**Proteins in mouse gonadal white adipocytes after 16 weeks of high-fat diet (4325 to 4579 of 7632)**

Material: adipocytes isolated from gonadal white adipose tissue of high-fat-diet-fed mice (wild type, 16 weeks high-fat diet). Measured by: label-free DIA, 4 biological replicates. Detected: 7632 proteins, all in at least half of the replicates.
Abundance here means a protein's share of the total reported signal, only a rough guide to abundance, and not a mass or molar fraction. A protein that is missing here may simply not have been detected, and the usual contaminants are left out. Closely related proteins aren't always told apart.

Rank	Gene name	Description	Amount (ppm)	Found in
4325	Nacc1	Nucleus accumbens-associated protein 1	15	4/4
4326	Dnah9	Dynein, axonemal, heavy chain 9	15	3/4
4327	Synm	Synemin	15	4/4
4328	Bola3	BolA-like protein 3	15	4/4
4329	Vldlr	Very low-density lipoprotein receptor	15	4/4
4330	Znf622	Cytoplasmic 60S subunit biogenesis factor ZNF622	15	4/4
4331	Rab23	Ras-related protein Rab-23	15	4/4
4332	Nadk2	NAD kinase 2, mitochondrial	15	4/4
4333	Nup188	Nucleoporin NUP188	15	4/4
4334	Skic3	Superkiller complex protein 3	15	4/4
4335	Nt5c3b	7-methylguanosine phosphate-specific 5'-nucleotidase	15	4/4
4336	Irgq	Immunity-related GTPase family Q protein	15	4/4
4337	Mxra8	Matrix remodeling-associated protein 8	15	4/4
4338	Vma12	Vacuolar ATPase assembly protein VMA12	15	4/4
4339	Tcaf1	TRPM8 channel-associated factor 1	15	4/4
4340	Aldh1b1	Aldehyde dehydrogenase X, mitochondrial	15	4/4
4341	Lsm14a	Protein LSM14 homolog A	15	4/4
4342	Svil	Supervillin	15	4/4
4343	Ppcdc	Phosphopantothenoylcysteine decarboxylase	15	4/4
4344	Coq8b	Atypical kinase COQ8B, mitochondrial	15	4/4
4345	Pip4k2b	Phosphatidylinositol 5-phosphate 4-kinase type-2 beta	15	4/4
4346	Htra1	Serine protease HTRA1	15	4/4
4347	Rfc5	Replication factor C subunit 5	15	4/4
4348	Ilkap	Integrin-linked kinase-associated serine/threonine phosphatase 2C	15	4/4
4349	Rbm42	RNA-binding protein 42	15	4/4
4350	Tatdn1	Deoxyribonuclease TATDN1	15	4/4
4351	Ostm1	Osteopetrosis-associated transmembrane protein 1	15	4/4
4352	Wdr13	WD repeat-containing protein 13	15	4/4
4353	Cpt1b	Carnitine O-palmitoyltransferase 1, muscle isoform	15	4/4
4354	Dgat2	Diacylglycerol O-acyltransferase 2	15	4/4
4355	Vipas39	Spermatogenesis-defective protein 39 homolog	15	4/4
4356	Fbxo4	F-box only protein 4	15	4/4
4357	Pithd1	PITH domain-containing protein 1	15	4/4
4358	Farp1	FERM, ARHGEF and pleckstrin domain-containing protein 1	15	4/4
4359	Ggps1	Geranylgeranyl pyrophosphate synthase	15	4/4
4360	Bri3bp	BRI3-binding protein	15	4/4
4361	Ntrk2	BDNF/NT-3 growth factors receptor	15	4/4
4362	Tra2a	Transformer-2 protein homolog alpha	15	4/4
4363	Cyp27a1	Sterol 26-hydroxylase, mitochondrial	15	4/4
4364	Spi1	Transcription factor PU.1	15	4/4
4365	Eri3	ERI1 exoribonuclease 3	15	4/4
4366	Tbcel	Tubulin-specific chaperone cofactor E-like protein	15	4/4
4367	Lemd3	Inner nuclear membrane protein Man1	15	4/4
4368	Gtf2b	Transcription initiation factor IIB	15	4/4
4369	Mcub	Calcium uniporter regulatory subunit MCUb, mitochondrial	15	4/4
4370	Atp9b	Probable phospholipid-transporting ATPase IIB	15	4/4
4371	Tlr13	Toll-like receptor 13	15	4/4
4372	Cnrip1	CB1 cannabinoid receptor-interacting protein 1	15	4/4
4373	Adam8	Disintegrin and metalloproteinase domain-containing protein 8	15	4/4
4374	Ntan1	Protein N-terminal asparagine amidohydrolase	15	4/4
4375	Capn5	Calpain-5	15	4/4
4376	Eif2b2	Translation initiation factor eIF2B subunit beta	15	4/4
4377	Atg4b	Cysteine protease ATG4B	15	4/4
4378	Nol6	Nucleolar protein 6	15	4/4
4379	Tlr3	Toll-like receptor 3	15	4/4
4380	Mbnl2	Muscleblind-like protein 2	15	4/4
4381	Tle5	TLE family member 5	15	4/4
4382	Gm4841	Interferon-gamma-inducible GTPase Ifgga3 protein	15	4/4
4383	Nme3	Nucleoside diphosphate kinase 3	15	4/4
4384	Arl2	ADP-ribosylation factor-like protein 2	15	4/4
4385	Trappc9	Trafficking protein particle complex subunit 9	15	4/4
4386	Pnpo	Pyridoxine-5'-phosphate oxidase	15	4/4
4387	Tbc1d2b	TBC1 domain family member 2B	15	4/4
4388	Pdpk1	3-phosphoinositide-dependent protein kinase 1	15	4/4
4389	Nufip1	FMR1-interacting protein NUFIP1	15	3/4
4390	Zeb2	Zinc finger E-box-binding homeobox 2	15	4/4
4391	Man2a2	Alpha-mannosidase 2x	15	4/4
4392	Cfdp1	Craniofacial development protein 1	15	4/4
4393	Wdr82	WD repeat-containing protein 82	15	4/4
4394	Cox15	Heme A synthase COX15	15	4/4
4395	D17h6s53e	Uncharacterized protein C6orf47 homolog	15	4/4
4396	Rpap3	RNA polymerase II-associated protein 3	15	4/4
4397	Slc1a3	Excitatory amino acid transporter 1	15	4/4
4398	Dnajc25	DnaJ homolog subfamily C member 25	15	4/4
4399	B4galt1	Beta-1,4-galactosyltransferase 1	15	4/4
4400	Cnot3	CCR4-NOT transcription complex subunit 3	15	4/4
4401	Setd7	Histone-lysine N-methyltransferase SETD7	15	4/4
4402	Dffa	DNA fragmentation factor subunit alpha	15	4/4
4403	Atp7a	Copper-transporting ATPase 1	15	4/4
4404	Lrch3	DISP complex protein LRCH3	15	4/4
4405	Pold2	DNA polymerase delta subunit 2	15	4/4
4406	Col28a1	Collagen alpha-1(XXVIII) chain	15	3/4
4407	Mrpl32	Large ribosomal subunit protein bL32m	15	4/4
4408	Vrk2	Serine/threonine-protein kinase VRK2	15	4/4
4409	Plcb1	1-phosphatidylinositol 4,5-bisphosphate phosphodiesterase beta-1	15	4/4
4410	Pcmtd1	Protein-L-isoaspartate O-methyltransferase domain-containing protein 1	15	4/4
4411	Ubap2	Ubiquitin-associated protein 2	15	4/4
4412	Celf1	CUGBP Elav-like family member 1	15	4/4
4413	Dnah2	Dynein axonemal heavy chain 2	15	4/4
4414	Gipc1	PDZ domain-containing protein GIPC1	15	4/4
4415	Nop16	Nucleolar protein 16	15	4/4
4416	Tamm41	Phosphatidate cytidylyltransferase, mitochondrial	15	4/4
4417	Igha	Immunoglobulin heavy constant alpha	15	4/4
4418	Fam241b	Protein FAM241B	15	4/4
4419	Smpd4	Sphingomyelin phosphodiesterase 4	15	4/4
4420	Thoc3	THO complex subunit 3	15	4/4
4421	Nup160	Nuclear pore complex protein Nup160	15	4/4
4422	Procr	Endothelial protein C receptor	15	4/4
4423	Cpsf7	Cleavage and polyadenylation specificity factor subunit 7	15	4/4
4424	Wdr5	WD repeat-containing protein 5	14	4/4
4425	Mrps35	Small ribosomal subunit protein mS35	14	4/4
4426	Uros	Uroporphyrinogen-III synthase	14	4/4
4427	Srek1	Splicing regulatory glutamine/lysine-rich protein 1	14	4/4
4428	Fbxo44	F-box only protein 44	14	4/4
4429	Alg14	UDP-N-acetylglucosamine transferase subunit ALG14	14	4/4
4430	Trim12c	Tripartite motif-containing 12C	14	4/4
4431	Mfsd3	Major facilitator superfamily domain-containing protein 3	14	4/4
4432	Fes	Tyrosine-protein kinase Fes/Fps	14	4/4
4433	L2hgdh	L-2-hydroxyglutarate dehydrogenase, mitochondrial	14	4/4
4434	Alg11	GDP-Man:Man(3)GlcNAc(2)-PP-Dol alpha-1,2-mannosyltransferase	14	4/4
4435	Cgnl1	Cingulin-like protein 1	14	4/4
4436	Nat2	Arylamine N-acetyltransferase 2	14	4/4
4437	Tbc1d4	TBC1 domain family member 4	14	4/4
4438	Vps33b	Vacuolar protein sorting-associated protein 33B	14	4/4
4439	Dcc	Netrin receptor DCC	14	4/4
4440	Bccip	BRCA2 and CDKN1A-interacting protein	14	4/4
4441	Tagln3	Transgelin-3	14	4/4
4442	Mrpl4	Large ribosomal subunit protein uL4m	14	4/4
4443	Homer3	Homer protein homolog 3	14	4/4
4444	Osbpl1a	Oxysterol-binding protein-related protein 1	14	4/4
4445	Rabggtb	Geranylgeranyl transferase type-2 subunit beta	14	4/4
4446	Mre11	Double-strand break repair protein MRE11	14	4/4
4447	Hat1	Histone acetyltransferase type B catalytic subunit	14	4/4
4448	Eif4ebp1	Eukaryotic translation initiation factor 4E-binding protein 1	14	4/4
4449	Gsdme	Gasdermin-E	14	4/4
4450	Gatm	Glycine amidinotransferase, mitochondrial	14	4/4
4451	Dcaf7	DDB1- and CUL4-associated factor 7	14	4/4
4452	Erg28	Ergosterol biosynthetic protein 28 homolog	14	4/4
4453	Rnaseh2a	Ribonuclease H2 subunit A	14	4/4
4454	Grwd1	Glutamate-rich WD repeat-containing protein 1	14	4/4
4455	Prune2	Protein prune homolog 2	14	4/4
4456	Parn	Poly(A)-specific ribonuclease PARN	14	4/4
4457	Mfn1	Mitofusin-1	14	4/4
4458	Pex13	Peroxisomal membrane protein PEX13	14	4/4
4459	Ptprd	Receptor-type tyrosine-protein phosphatase delta	14	4/4
4460	Isy1	Pre-mRNA-splicing factor ISY1 homolog	14	4/4
4461	Angptl1	Angiopoietin-related protein 1	14	3/4
4462	Tor2a	Torsin-2A	14	4/4
4463	Tsc2	Tuberin	14	4/4
4464	Tm2d2	TM2 domain-containing protein 2	14	4/4
4465	Avl9	Late secretory pathway protein AVL9 homolog	14	4/4
4466	Arhgap6	Rho GTPase-activating protein 6	14	4/4
4467	Abitram	Protein Abitram	14	4/4
4468	Casp9	Caspase-9	14	4/4
4469	B3gat3	Galactosylgalactosylxylosylprotein 3-beta-glucuronosyltransferase 3	14	4/4
4470	Rrs1	Ribosome biogenesis regulatory protein homolog	14	4/4
4471	Alox15	Polyunsaturated fatty acid lipoxygenase ALOX15	14	4/4
4472	Arhgef10l	Rho guanine nucleotide exchange factor 10-like protein	14	4/4
4473	Sptb	Spectrin beta chain, erythrocytic	14	4/4
4474	Agfg2	Arf-GAP domain and FG repeat-containing protein 2	14	4/4
4475	Znrd2	Protein ZNRD2	14	4/4
4476	Tubb4a	Tubulin beta-4A chain	14	4/4
4477	Themis2	Protein THEMIS2	14	4/4
4478	Bacc1	BPTF-associated chromatin complex component 1	14	4/4
4479	Mrpl16	Large ribosomal subunit protein uL16m	14	4/4
4480	Cttnbp2nl	CTTNBP2 N-terminal-like protein	14	4/4
4481	Trim3	Tripartite motif-containing protein 3	14	4/4
4482	Tgfb1	Transforming growth factor beta-1 proprotein	14	4/4
4483	Tmem222	Transmembrane protein 222	14	4/4
4484	Scamp5	Secretory carrier-associated membrane protein 5	14	4/4
4485	Alas1	5-aminolevulinate synthase, non-specific, mitochondrial	14	4/4
4486	Pisd	Phosphatidylserine decarboxylase proenzyme, mitochondrial	14	4/4
4487	Dhrs9	Dehydrogenase/reductase SDR family member 9	14	4/4
4488	Itih4	Inter alpha-trypsin inhibitor, heavy chain 4	14	4/4
4489	Rbm10	RNA-binding protein 10	14	4/4
4490	Dusp22	Dual specificity protein phosphatase 22	14	4/4
4491	Trex1	Three-prime repair exonuclease 1	14	4/4
4492	Dpf2	Zinc finger protein ubi-d4	14	4/4
4493	Ppie	Peptidyl-prolyl cis-trans isomerase E	14	4/4
4494	Sltm	SAFB-like transcription modulator	14	4/4
4495	Ggct	Gamma-glutamylcyclotransferase	14	4/4
4496	Rnf14	E3 ubiquitin-protein ligase RNF14	14	4/4
4497	Alg13	UDP-N-acetylglucosamine transferase subunit ALG13	14	4/4
4498	Abhd17b	Alpha/beta hydrolase domain-containing protein 17B	14	4/4
4499	Nrf1	Nuclear respiratory factor 1	14	4/4
4500	Stard3	StAR-related lipid transfer protein 3	14	4/4
4501	Zdhhc13	Palmitoyltransferase ZDHHC13	14	4/4
4502	Abi3	ABI gene family member 3	14	4/4
4503	Marcksl1	MARCKS-related protein	14	4/4
4504	Alg3	Dol-P-Man:Man(5)GlcNAc(2)-PP-Dol alpha-1,3-mannosyltransferase	14	4/4
4505	Wipi2	WD repeat domain phosphoinositide-interacting protein 2	14	4/4
4506	Rab22a	Ras-related protein Rab-22A	14	4/4
4507	Msi2	RNA-binding protein Musashi homolog 2	14	4/4
4508	Dab2ip	Disabled homolog 2-interacting protein	14	4/4
4509	Tefm	Transcription elongation factor, mitochondrial	14	4/4
4510	Bcl7c	B-cell CLL/lymphoma 7 protein family member C	14	4/4
4511	Uqcc3	Ubiquinol-cytochrome-c reductase complex assembly factor 3	14	4/4
4512	Antkmt	Adenine nucleotide translocase lysine N-methyltransferase	14	4/4
4513	Zdhhc20	Palmitoyltransferase ZDHHC20	14	4/4
4514	Rwdd4	RWD domain-containing protein 4	14	4/4
4515	Pigu	GPI-anchor transamidase component PIGU	14	4/4
4516	Mtmr3	Phosphatidylinositol-3,5-bisphosphate 3-phosphatase MTMR3	14	4/4
4517	Ppp1r14b	Protein phosphatase 1 regulatory subunit 14B	14	4/4
4518	Rbm22	Pre-mRNA-splicing factor RBM22	14	4/4
4519	Ttc39b	Tetratricopeptide repeat protein 39B	14	4/4
4520	Mpdz	Multiple PDZ domain protein	14	4/4
4521	Rps6kb1	Ribosomal protein S6 kinase beta-1	14	4/4
4522	Slc29a1	Equilibrative nucleoside transporter 1	14	4/4
4523	Aamp	Angio-associated migratory cell protein	14	4/4
4524	Cd274	Programmed cell death 1 ligand 1	14	4/4
4525	Pum2	Pumilio homolog 2	14	4/4
4526	Bnip3l	BCL2/adenovirus E1B 19 kDa protein-interacting protein 3-like	14	4/4
4527	Pus10	tRNA pseudouridine synthase Pus10	14	4/4
4528	Sco1	Protein SCO1 homolog, mitochondrial	14	4/4
4529	Dusp23	Dual specificity protein phosphatase 23	14	4/4
4530	Arg1	Arginase-1	14	4/4
4531	Hsd3b7	3 beta-hydroxysteroid dehydrogenase type 7	14	4/4
4532	Pde8a	High affinity cAMP-specific and IBMX-insensitive 3',5'-cyclic phosphodiesterase 8A	14	4/4
4533	Cmc1	COX assembly mitochondrial protein homolog	14	4/4
4534	Fam3a	Protein FAM3A	14	4/4
4535	Dtd2	D-aminoacyl-tRNA deacylase 2	14	4/4
4536	Htatsf1	17S U2 SnRNP complex component HTATSF1	14	4/4
4537	Tshr	Thyrotropin receptor	14	4/4
4538	Supt6h	Transcription elongation factor SPT6	14	4/4
4539	Tmem63a	Mechanosensitive cation channel TMEM63A	14	4/4
4540	Kifap3	Kinesin-associated protein 3	14	4/4
4541	Luc7l	Putative RNA-binding protein Luc7-like 1	14	4/4
4542	C4bpa	C4b-binding protein	14	4/4
4543	Cnbd1	Cyclic nucleotide binding domain containing 1	14	3/4
4544	Rpf2	Ribosome production factor 2 homolog	14	4/4
4545	Idua	Alpha-L-iduronidase	14	4/4
4546	Smyd5	Protein-lysine N-trimethyltransferase SMYD5	14	4/4
4547	Gbp3	Guanylate-binding protein 3	14	4/4
4548	Nemf	Ribosome quality control complex subunit NEMF	14	4/4
4549	Eya3	Protein phosphatase EYA3	14	4/4
4550	Accsl	Probable inactive 1-aminocyclopropane-1-carboxylate synthase-like protein 2	14	4/4
4551	Ubr5	E3 ubiquitin-protein ligase UBR5	14	4/4
4552	Pla2g7	Platelet-activating factor acetylhydrolase	14	4/4
4553	Bsdc1	BSD domain-containing protein 1	14	4/4
4554	Mrps17	Small ribosomal subunit protein uS17m	14	4/4
4555	Mettl26	Methyltransferase-like 26	14	4/4
4556	Sos2	Son of sevenless homolog 2	14	4/4
4557	Inpp5k	Inositol polyphosphate 5-phosphatase K	14	4/4
4558	Dlg3	Disks large homolog 3	14	4/4
4559	Stard3nl	STARD3 N-terminal-like protein	14	4/4
4560	Naa40	N-alpha-acetyltransferase 40	14	4/4
4561	Plod2	Procollagen-lysine,2-oxoglutarate 5-dioxygenase 2	14	4/4
4562	Smarca2	SWI/SNF-related matrix-associated actin-dependent regulator of chromatin subfamily A member 2	14	4/4
4563	Ogfr	Opioid growth factor receptor	14	4/4
4564	Eif2b3	Translation initiation factor eIF2B subunit gamma	14	4/4
4565	Ripor1	Rho family-interacting cell polarization regulator 1	14	4/4
4566	Dmxl2	DmX-like protein 2	14	4/4
4567	Capzb	F-actin-capping protein subunit beta	14	4/4
4568	Hmgn5	High mobility group nucleosome-binding domain-containing protein 5	14	4/4
4569	Iglv2	Immunoglobulin lambda variable 2	14	3/4
4570	Ccl9	C-C motif chemokine 9	14	4/4
4571	Tmub1	Transmembrane and ubiquitin-like domain-containing protein 1	14	4/4
4572	Larp7	La-related protein 7	14	4/4
4573	Ubxn7	UBX domain-containing protein 7	13	4/4
4574	Tpcn1	Two pore calcium channel protein 1	13	4/4
4575	Ubl7	Ubiquitin-like protein 7	13	4/4
4576	Thyn1	Thymocyte nuclear protein 1	13	4/4
4577	Chn1	N-chimaerin	13	4/4
4578	Ubr2	E3 ubiquitin-protein ligase UBR2	13	4/4
4579	Slc49a4	Solute carrier family 49 member 4	13	4/4